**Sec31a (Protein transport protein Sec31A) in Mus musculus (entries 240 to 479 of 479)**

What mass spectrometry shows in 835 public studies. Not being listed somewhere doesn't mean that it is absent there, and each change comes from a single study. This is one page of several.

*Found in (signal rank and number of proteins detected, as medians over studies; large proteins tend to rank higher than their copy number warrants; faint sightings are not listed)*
* colon enterocytes [#630 of 1500 (1 study)]
* retinal progenitor cells [#1100 of 4700 (1 study)]
* dentate gyrus granule cell layer [#1000 of 3700 (1 study)]
* hippocampus [#1100 of 4200 (42 studies, middle half 790 to 1400)]
* nucleus accumbens [#970 of 3500 (2 studies, 840 to 1100)]
* cortical neurons [#1100 of 4900 (9 studies, middle half 690 to 1200)]
* pancreatic ductal adenocarcinoma xenograft (Homo sapiens with Mus musculus) [#870 of 2800 (1 study)]
* cerebral cortex [#1100 of 4500 (15 studies, middle half 660 to 1300)]
* cornea (Mus musculus with Homo sapiens) [#480 of 830 (1 study)]
* activated CD4+ T cells [#1100 of 4600 (2 studies, 820 to 1500)]
* spinal cord [#960 of 3300 (5 studies, 590 to 1700)]
* EpH4 cells [#720 of 1800 (1 study)]
* suprachiasmatic nucleus [#660 of 1500 (1 study)]
* cerebellum [#1200 of 4500 (10 studies, middle half 870 to 1700)]
* blood plasma [#840 of 2400 (1 study)]
* pulmonary artery smooth muscle cells [#810 of 2200 (1 study)]
* intestinal crypt (Paneth cell-enriched) [#550 of 1000 (1 study)]
* hematopoietic progenitor cells [#1400 of 6600 (1 study)]
* mammary tumor cells [#920 of 2800 (2 studies, 870 to 970)]
* astrocytes [#1500 of 6800 (2 studies, 1400 to 1600)]
* olfactory bulb [#1100 of 3600 (3 studies, 820 to 1200)]
* embryonic cerebral cortex [#1400 of 6200 (2 studies, 1300 to 1500)]
* retina [#1100 of 3800 (14 studies, middle half 680 to 1300)]
* leukemia stem cells [#1400 of 6100 (2 studies, 1200 to 1600)]
* RAW264.7 cells (Mus musculus with Streptococcus suis) [#950 of 2800 (1 study)]
* Pfa1 embryonic fibroblasts [#780 of 1900 (1 study)]
* Y1 cells [#1100 of 3400 (1 study)]
* lung neutrophils [#1100 of 4000 (2 studies, 990 to 1300)]
* hypothalamus [#1400 of 6200 (6 studies, 1100 to 1800)]
* calvaria [#1200 of 4600 (1 study)]
* hippocampal slice culture [#780 of 1800 (1 study)]
* macrophages [#1400 of 5500 (2 studies, 1300 to 1400)]
* hippocampal CA pyramidal cell layer [#1100 of 3800 (1 study)]
* aortic root [#920 of 2400 (1 study)]
* forearm bone [#1500 of 6400 (1 study)]
* ileum (Mus musculus with Schistosoma mansoni) [#620 of 1100 (1 study)]
* Neuro-2a cells [#1100 of 3500 (3 studies, 770 to 1200)]
* peripheral nerve [#1000 of 2900 (1 study)]
* synovial fluid [#860 of 2000 (1 study)]
* frontal cortex [#1400 of 5400 (2 studies, 1000 to 1900)]
* right ventricle [#1400 of 4900 (3 studies, 800 to 1900)]
* full-grown oocytes [#1100 of 3200 (2 studies, 1000 to 1200)]
* brown adipose tissue [#1300 of 4500 (10 studies, middle half 910 to 1400)]
* KP-1 cells [#1200 of 3600 (1 study)]
* left ventricle [#1400 of 4800 (5 studies, 840 to 1900)]
* hepatoma cells [#1900 of 8600 (1 study)]
* cortical GFP-negative cells [#1300 of 3900 (2 studies)]
* kidney (Mus musculus with Mouse kidney parvovirus) [#930 of 2100 (1 study)]
* abscess interface (Mus musculus with Staphylococcus aureus) [#960 of 2200 (1 study)]
* bone marrow-derived dendritic cells [#1100 of 2900 (2 studies)]
* cerebral microvessels [#990 of 2300 (1 study)]
* pluripotent stem cells [#1700 of 7000 (1 study)]
* cortex [#1300 of 4200 (3 studies, 750 to 1700)]
* reticulocytes [#930 of 2000 (1 study)]
* saliva [#1100 of 2700 (1 study)]
* colon crypt stem cells [#850 of 1600 (1 study)]
* dentate gyrus [#1300 of 3800 (2 studies, 1200 to 1400)]
* glomerulus [#1400 of 4200 (5 studies, 590 to 1700)]
* pelvis [#1700 of 6100 (1 study)]
* skeletal muscle [#1300 of 3700 (12 studies, middle half 1100 to 1700)]
* femur [#1700 of 6200 (1 study)]
* ventral tegmental area [#1300 of 3200 (1 study)]
* muscle-tendon junction [#1300 of 3400 (1 study)]
* heart [#1400 of 3900 (29 studies, middle half 990 to 1700)]
* splenic red pulp macrophages [#1800 of 6400 (1 study)]
* CGR8 cells [#1700 of 6000 (1 study)]
* bone marrow-derived dendritic cells (Mus musculus with Murine coronavirus) [#1100 of 2600 (1 study)]
* bone marrow [#1500 of 4400 (4 studies, 1100 to 1800)]
* bone marrow-derived macrophages (Mus musculus with Mycobacterium avium) [#1000 of 2100 (1 study)]
* small mesenteric artery [#740 of 1100 (1 study)]
* activated T cells [#1100 of 2300 (1 study)]
* Hoxb8 progenitor cells [#1600 of 4800 (1 study)]
* pre-B cells [#1300 of 3000 (2 studies, 1000 to 1500)]
* Hoxb8-derived neutrophils [#1400 of 3900 (1 study)]
* liver-recruited macrophages [#1600 of 4600 (1 study)]
* marginal zone B cells [#1600 of 4900 (1 study)]
* splenic marginal zone B cells [#1600 of 4900 (1 study)]
* J774A.1 cells [#1800 of 5900 (1 study)]
* soleus muscle [#1600 of 4800 (5 studies, 1400 to 2300)]
* C2C12 myoblasts [#980 of 1700 (1 study)]
* kidney cortex [#1000 of 1700 (2 studies, 930 to 1100)]
* quadriceps muscle [#1400 of 3100 (3 studies, 1100 to 3000)]
* Hoxb8-FL cells [#1300 of 2600 (1 study)]
* lineage-negative bone marrow cells [#1600 of 4000 (1 study)]
* mixed forebrain culture [#1500 of 3300 (1 study)]
* ventral mesencephalon [#980 of 1500 (1 study)]
* splenic CD4+ T cells [#1100 of 1700 (1 study)]
* mammary xenograft tumor (Homo sapiens with Mus musculus) [#2300 of 8100 (1 study)]
* oocytes and preimplantation embryos [#1300 of 2600 (1 study)]
* medial forebrain bundle [#1000 of 1500 (1 study)]
* circle of Willis [#1700 of 4000 (1 study)]
* cerebrospinal fluid [#1400 of 2800 (1 study)]
* blood myeloid cells [#2100 of 6000 (1 study)]
* tibialis anterior muscle [#1200 of 2000 (3 studies, 1200 to 1400)]
* monocytic MDSCs [#1200 of 1900 (1 study)]
* kidney abscess (Mus musculus with Staphylococcus aureus) [#1200 of 2100 (1 study)]
* Hepa 1-6 cells [#2300 of 6100 (2 studies, 1900 to 2600)]
* Purkinje cells [#1500 of 2600 (1 study)]
* motor cortex [#1400 of 2100 (1 study)]
* superior mesenteric artery [#1600 of 2400 (1 study)]
* heart infarct border zone [#1900 of 2900 (1 study)]
* gastrocnemius muscle [#1900 of 3000 (4 studies, 940 to 2900)]
* rectus femoris muscle [#1800 of 2700 (1 study)]
* fetal liver HSPCs [#2500 of 3800 (1 study)]
* hippocampal graft (Homo sapiens with Mus musculus) [#4000 of 7600 (1 study)]

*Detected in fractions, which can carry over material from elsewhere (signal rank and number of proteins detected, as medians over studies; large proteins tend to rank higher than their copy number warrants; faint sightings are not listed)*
* liver, extracellular matrix [#51 of 2800 (1 study)]
* primary myoblasts, cytoplasm [#100 of 3800 (1 study)]
* embryonic fibroblasts, membranes [#150 of 3700 (1 study)]
* liver, post-nuclear supernatant [#190 of 3800 (1 study)]
* MIN6 cells, culture medium [#110 of 1100 (1 study)]
* dermal microvascular endothelial cells, extracellular vesicles [#220 of 3300 (1 study)]
* intestinal organoids, mitochondria [#200 of 2700 (1 study)]
* pancreas, soluble fraction [#250 of 4000 (1 study)]
* embryonic fibroblasts, cytoplasm [#200 of 2000 (1 study)]
* liver, extracellular vesicles [#170 of 1400 (1 study)]
* liver, nuclear extract [#390 of 6500 (1 study)]
* C2C12 cells, cytoplasm [#430 of 6900 (1 study)]
* small intestine, extracellular vesicles [#170 of 900 (1 study)]
* MC3T3-E1 cells, matrix vesicles [#230 of 1600 (1 study)]
* MH-S cells, extracellular vesicles [#380 of 4300 (1 study)]
* gastrocnemius muscle, soluble fraction [#400 of 4300 (1 study)]
* liver, cytoplasm [#560 of 6600 (1 study)]
* heart left ventricle, soluble fraction [#430 of 3800 (1 study)]
* heart, decellularized extracellular matrix [#360 of 2600 (1 study)]
* lung, nuclear extract [#620 of 7400 (1 study)]
* SCLC cells, extracellular vesicles [#360 of 2300 (1 study)]
* astrocytes, culture medium [#460 of 3400 (1 study)]
* small intestinal epithelial cells, cytosol [#570 of 4900 (1 study)]
* pancreas, extracellular matrix-enriched fraction [#290 of 1200 (1 study)]
* bone marrow, cytoplasm [#720 of 7300 (1 study)]
* kidney, nuclear extract [#730 of 7200 (1 study)]
* embryonic fibroblasts, chromatin gradient fraction 4 [#380 of 1900 (1 study)]
* cerebral cortex, synaptoneurosomes [#820 of 8600 (1 study)]
* MIN6 cells, extracellular vesicles [#290 of 1100 (1 study)]
* epiblast stem cells, chromatin [#590 of 4000 (1 study)]
* heart, membranes [#700 of 4900 (1 study)]
* fibroblasts, culture medium [#450 of 1900 (2 studies, 320 to 580)]
* mesothelial cells, cytosol [#740 of 4200 (1 study)]
* early differentiated embryonic stem cells, chromatin [#750 of 4200 (1 study)]
* MC38 cells, culture medium [#490 of 1800 (1 study)]
* cerebral cortex, cytosol [#1100 of 8200 (1 study)]
* lung, soluble fraction [#530 of 1900 (1 study)]
* hippocampus, cytosol [#1100 of 7800 (1 study)]
* tail tendon, soluble fraction [#640 of 2600 (1 study)]
* embryonic stem cells, cytosol [#740 of 3300 (1 study)]
* E0771 LM2 cells, plasma membrane [#740 of 3300 (1 study)]
* hepatic stellate cells, cytosol [#730 of 3100 (1 study)]
* primary hepatocytes, insoluble fraction [#630 of 2200 (1 study)]
* brain, pericentric heterochromatin [#720 of 2800 (1 study)]
* GT1-7 cells, light organelle pellet [#820 of 3500 (1 study)]
* iKras PDAC cells, OOPS organic phase [#720 of 2600 (1 study)]
* embryonic stem cells, chromatin [#880 of 3500 (1 study)]
* lung, extracellular vesicles [#890 of 3600 (1 study)]
* GT1-7 cells, mitochondria [#880 of 3400 (1 study)]
* embryonic stem cells, nucleus [#1000 of 4200 (1 study)]
* pancreatic cancer cells, culture medium [#820 of 2800 (1 study)]
* brain, membranes [#1000 of 4300 (2 studies, 880 to 1200)]
* cortical neuron soma, soma [#1200 of 5800 (1 study)]
* bone marrow neutrophils, neutrophil extracellular traps [#1100 of 4600 (1 study)]
* gonadal white adipocytes, culture medium [#1400 of 6900 (1 study)]
* brown adipocytes, mitochondria [#940 of 3200 (1 study)]
* T-cell blasts, T-cell immunological synaptosomes [#950 of 3300 (1 study)]
* liver, membranes [#1000 of 3500 (1 study)]
* bone marrow, membranes [#1600 of 8500 (1 study)]
* mesothelial cells, membranes [#1500 of 6000 (1 study)]
* inferior colliculus, synaptosome-enriched P2 fraction [#1300 of 4700 (1 study)]
* stem cells, chromatin [#1300 of 4300 (1 study)]
* retina, membranes [#1200 of 4200 (1 study)]
* brain endothelial cells, extracellular vesicles [#1400 of 4900 (1 study)]
* brain microvessels, microvascular fragments [#1900 of 9100 (1 study)]
* striatum, synaptosomes [#1900 of 7800 (1 study)]
* small intestinal epithelial cells, membranes [#1800 of 6400 (1 study)]
* cerebral cortex, synaptosomes [#2100 of 8100 (1 study)]
* hippocampus, synaptosomes [#2300 of 8100 (1 study)]

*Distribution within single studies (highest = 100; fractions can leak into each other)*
* left atrium 100, right atrium 96, right ventricle 51, left ventricle 48
* liver 100, spleen 81, kidney 76, lung 71, down to skeletal muscle 28
* liver 100, kidney 60, brain 48
* spleen 100, thymus 84, lung 49, kidney 23
* tendon 100, muscle-tendon junction 34, skeletal muscle 19
* liver 100, kidney 70, brain 48
* liver 100, stomach 89, large intestine 72, kidney 66, down to skeletal muscle 16
* paw skin 100, dorsal root ganglion 70, sciatic nerve 53, dorsal spinal cord 44
* fractions of neural stem cells: cytosol 100, whole 69, nucleus 22
* fractions of 4T1 cells: large extracellular vesicles 100, small extracellular vesicles 66, 2800 g pellet 56, blebbisomes 42, down to motile vesicles 8

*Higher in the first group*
* high-fat diet vs regular chow diet, 3 months, in aorta of Ldlr-deficient mice: 1.5× (n=4)
* Tmed10 knockout vs non-targeting control sgRNA, in anti-CD3-activated CD8 T cells from spleens of OT-I/Cas9 mice, expanded in culture: 1.6× (n=6)
* medium from Atg7 knockout adipocytes vs medium from wild type adipocytes, both on high-fat diet, in medium conditioned for 24 h by gonadal white adipose tissue adipocytes from high-fat-diet-fed mice: 1.5× (n=4)
* differentiated enterocyte-like state (Wnt inhibition with IWP-2) vs crypt-like state (Wnt stimulation with CHIR99021), in mini-gut organoids grown from mouse Lgr5+ intestinal stem cells in Matrigel: 2.2× (n=3)
* differentiated (Wnt inhibition, IWP-2) vs crypt-like (Wnt stimulation, CHIR99021), in mini-gut organoids grown in Matrigel from mouse Lgr5+ intestinal stem cells: 2.2× (n=3)
* Maea conditional knockout vs wild type, in sorted blood reticulocytes of mice: 1.3× (n=3)
* Maea conditional knockout (Vav1-Cre) vs wild type, in sorted blood reticulocytes of mice: 1.4× (n=2)
* Pkp2 conditional knockout vs control, in right ventricle of mice: 1.3× (n=5)
* smooth muscle-specific LRP1 knockout vs wild type, in superior mesenteric artery of 14-week-old mice: 1.6× (n=4)

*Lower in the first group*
* anti-IgM + IL-4 (40 h) vs naive, in B cells purified from lymph nodes of adult C57BL/6 mice: 1.6× (n=3)
* 12 weeks high-fat diet vs chow diet, in wild type, in brown adipose tissue of mice: 1.6× (n=4)
* Cct8 knockout vs wild type, activated 24 h, in naive CD4 T cells sorted from lymph nodes of mice: 4.2× (n=3)
* wild-type C. rodentium-attached cells (6 dpi) vs uninfected, in EpCAM+ colonic epithelial cells sorted from distal colon of C57BL/6 mice: 1.4× (n=3)
* CRM12 C. rodentium-attached cells (6 dpi) vs uninfected, in EpCAM+ colonic epithelial cells sorted from distal colon of C57BL/6 mice: 1.7× (n=3)
* CYLD-deficient vs wild-type, day 4 of reprogramming, in mouse embryonic fibroblasts and early iPSC colonies during reprogramming with Yamanaka factors: 1.5× (n=3)
* 8 weeks high-fat diet vs 8 weeks regular chow, in epididymal visceral white adipose tissue of mice: 1.8× (n=5)
* 4 weeks high-fat diet then 4 weeks chow vs 8 weeks regular chow, in epididymal visceral white adipose tissue of mice: 1.7× (n=5)
* postnatal day 30 vs postnatal day 1, wild type, in whole lenses of postnatal day 30 C57BL/6J mice vs whole lenses of postnatal day 1 C57BL/6J mice: 1.3× (n=3)
* valinomycin with oleic acid vs valinomycin alone, in mouse NIH-3T3 fibroblasts: 1.6× (n=3)
* beta-cell Vps41 knockout vs floxed control, in pancreatic islets of female mice: 1.6× (n=3)
* old vs young, in back skin of mice: 1.4× (n=4)

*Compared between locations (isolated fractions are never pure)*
* MoVes vs small EVs, in extracellular vesicles from mouse 4T1 breast cancer cells: 7.7× lower (n=3)
* MoVes vs large EVs, in extracellular vesicles from mouse 4T1 breast cancer cells: 15× lower (n=3)
* secretory progenitors and deep crypt secretory cells vs stem cells, in Mus musculus: 3.3× higher (n=3)
* tuft cells vs secretory progenitors and deep crypt secretory cells, in Mus musculus: 2.4× lower (n=3)
* GFP-positive interneurons vs GFP-negative cells, both sham, in Mus musculus: 1.6× lower (n=6)
* distal vs proximal colon epithelium, in Mus musculus: 1.7× lower (n=4)
* dorsal spinal cord vs dorsal root ganglia, in Mus musculus: 1.6× lower (n=6)
* kidney vs brain, in Mus musculus: 1.4× higher (n=2)
* kidney vs liver, ZT4, in Mus musculus nuclear extract: 1.9× lower (n=3)
* left atrium vs left ventricle, in heart tissue of mice: 2× higher (n=3)
* Lgr5-high cells vs Lgr5-low cells, in Mus musculus: 2× lower (n=12)
* liver vs brain, in Mus musculus: 2.1× higher (n=2)
* liver vs brain, in Mus musculus: 2× higher (n=2)
* lung vs kidney, in Mus musculus: 1.8× higher (n=3)
* lung vs liver, ZT10, in Mus musculus nuclear extract: 2.3× lower (n=3)
* mesangial cells vs endothelial cells, in Mus musculus: 1.5× lower (n=5)
* nucleus vs whole cell input, in mouse neural stem cells: 3.1× lower (n=4)
* nucleus vs cytosol, in mouse neural stem cells: 4.5× lower (n=4)
* right atrium vs right ventricle, in heart tissue of mice: 1.9× higher (n=3)
* TIS vs parental cell lysate, in Mus musculus T-cell blasts: 2× higher (n=3)
* exosomes vs parental cell lysate, in Mus musculus T-cell blasts: 1.6× lower (n=3)
* tendon vs central muscle, in soleus muscle of mice, dissected into parts: 4.4× higher (n=4)
* tendon vs muscle-tendon junction, in soleus muscle of mice, dissected into parts: 2.4× higher (n=4)

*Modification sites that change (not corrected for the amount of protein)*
* S351 phosphorylation (Q3UPL0): TNF vs untreated, both insulin-stimulated, in mouse 3T3-L1 adipocytes differentiated in culture: 3.6× lower (n=4)
* S520 phosphorylation (Q3UPL0): hepatocyte Lkb1 knockout vs wild type, fasted, in liver of adult male fasted mice with inducible hepatocyte-specific Lkb1 deletion or Cre-negative Lkb1 flox littermate controls: quantified only in WT fasted (n=4)
* S801 phosphorylation (Q3UPL0): insulin stimulation vs no insulin, both untreated, in 3T3-L1 adipocytes differentiated in culture from fibroblasts: 2.1× higher (n=4)
* S801 phosphorylation (Q3UPL0): insulin (100 nM, 10 min) vs no insulin, in dexamethasone-treated cells, in mouse 3T3-L1 adipocytes differentiated in culture: 1.7× higher (n=4)
* S801 phosphorylation (Q3UPL0): chronic insulin vs untreated, both insulin-stimulated, in mouse 3T3-L1 adipocytes differentiated in culture: 2.2× lower (n=4)
* S801 phosphorylation (Q3UPL0): JAK2 V617F vs wild-type JAK2, both untreated, in mouse Ba/F3 pro-B cells expressing JAK2: 2.4× higher (n=4)
* S801 phosphorylation (Q3UPL0): 4OHT induction of cRAF-ErT2 (2 h) vs non-induced, both with DMSO, in Erk1-knockout, Erk2-null mouse embryonic stem cells expressing analogue-sensitive Erk2 Q103A and inducible cRAF-ErT2: 1.4× higher (n=3)
* S801 phosphorylation (Q3UPL0): 1-NM-PP1 vs DMSO pretreatment, both with 4OHT induction, in Erk1-knockout, Erk2-null mouse embryonic stem cells expressing analogue-sensitive Erk2 Q103A and inducible cRAF-ErT2: 1.7× lower (n=3)
* S801 phosphorylation (Q3UPL0): pilocarpine-induced status epilepticus vs mock treatment, both 4 h after, diazepam given to both, in hippocampus of adult male C57BL/6N mice: 1.4× higher (n=4)
* S801 phosphorylation (Q3UPL0): long-acting glucagon analogue vs vehicle, chow diet, in liver of mice: 1.8× lower (n=4)
* S801 phosphorylation (Q3UPL0): p38a deletion (4-hydroxytamoxifen) vs ethanol vehicle, in mouse mammary tumour cells with a conditional p38a (Mapk14) allele, SILAC-labelled cultures, phosphopeptide-enriched: 1.7× higher (n=7)
* S801 phosphorylation (Q3UPL0): day 3 vs day 1 after plating, Erk1 R84H, in mouse NIH3T3 cell clones stably expressing human Erk1: 2× lower (n=3)